Tm6sf1 Transmembrane 6 superfamily member 1 in Mus musculus

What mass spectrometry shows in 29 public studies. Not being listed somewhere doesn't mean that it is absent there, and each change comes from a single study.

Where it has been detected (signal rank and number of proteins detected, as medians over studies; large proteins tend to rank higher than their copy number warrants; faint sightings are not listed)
* liver-recruited macrophages	no. 1700 of 4600 (1 study)
* splenic red pulp macrophages	no. 2100 of 6400 (1 study)
* peritoneal macrophages	no. 2300 of 6800 (1 study)
* marginal zone B cells	no. 2300 of 4900 (1 study)
* splenic marginal zone B cells	no. 2300 of 4900 (1 study)
* microglia	no. 2900 of 7000 (5 studies, 2700 to 4200)
* bone marrow neutrophils	no. 2500 of 4100 (2 studies, 2400 to 2600)
* lung neutrophils	no. 2700 of 4200 (1 study)
* natural killer cells	no. 2900 of 4600 (1 study)
* skeletal muscle	no. 3800 of 7500 (2 studies, 3700 to 4000)
* brown adipose tissue	no. 4000 of 7900 (1 study)
* gonadal white adipocytes	no. 3900 of 7600 (1 study)
* cultured microglia	no. 3900 of 7000 (1 study)
* visceral adipose tissue	no. 4500 of 8700 (1 study)
* MutuDC cells	no. 3900 of 6400 (1 study)
* subcutaneous adipose tissue	no. 4700 of 8700 (1 study)
* spleen	no. 4700 of 8300 (1 study)
* diaphragm	no. 4200 of 6100 (1 study)
* bone marrow-derived macrophages	no. 4300 of 6300 (3 studies, 3500 to 5500)
* spinal cord macrophages	no. 5200 of 8400 (1 study)

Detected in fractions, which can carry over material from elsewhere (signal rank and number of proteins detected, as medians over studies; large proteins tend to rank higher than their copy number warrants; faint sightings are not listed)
* brain microvessels, microvascular fragments	no. 2500 of 9100 (1 study)

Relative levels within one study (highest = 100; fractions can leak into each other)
* microglia 100, cultured microglia 36, BV-2 cells 2

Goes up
* cultured primary mouse mast cells | IgE and IL-33 vs untreated | 1.8x (n=4)
* quadriceps muscle of young mice | voluntary wheel running vs sedentary, female mice at ZT16 | 2.1x (n=3)

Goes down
* primary B cells from mouse lymph nodes, activated in culture | LPS + IL-4 stimulation vs naive | 4x (n=3)
* primary B cells from mouse lymph nodes | activated vs naive | 2.4x (n=3)
* CD19+ B cells sorted from lymph nodes of adult C57BL/6 mice | LPS and IL-4 (24 h) vs naive | 3.1x (n=3)
* B cells purified from lymph nodes of adult C57BL/6 mice | anti-CD40 (40 h) vs naive | 1.6x (n=3)
* B cells purified from lymph nodes of adult C57BL/6 mice | anti-CD40 + IL-4 (40 h) vs naive | 5.4x (n=3)
* B cells purified from lymph nodes of adult C57BL/6 mice | anti-IgM (40 h) vs naive | 5.7x (n=3)
* B cells purified from lymph nodes of adult C57BL/6 mice | anti-IgM + anti-CD40 (40 h) vs naive | 10x (n=3); this study has 2 more such comparisons
* CD8+ T cells from wild-type mice | CD3/CD28 stimulation for 48 h vs not stimulated, Foxk1 knockout | 4.5x (n=4)
* in vitro activated cytotoxic T lymphocytes from mouse, maintained in IL-2 | Usp30 knockout vs wild type, both restimulated with anti-CD3 for 4.5 h plus cycloheximide | 1.6x (n=4)
* immortalized adult-derived mouse microglial (IMG) cells | LPS (24 h) vs untreated, in wild type cells | 1.6x (n=3)
* immortalized adult-derived mouse microglial (IMG) cells | LPS (24 h) vs untreated, in Kdm5b knockout cells | 2.5x (n=3)
* cultured primary mouse mast cells | IL-4 vs untreated | 2.7x (n=4)
* cultured primary mouse mast cells | IgE and IL-4 vs untreated | 2x (n=4)
* cultured primary mouse mast cells | IL-4 and IL-33 vs untreated | 1.6x (n=4)
* CD11b-positive microglia isolated from cerebrum of mice | APP NL-G-F knock-in vs wild type, 12 months old | 1.6x (n=3)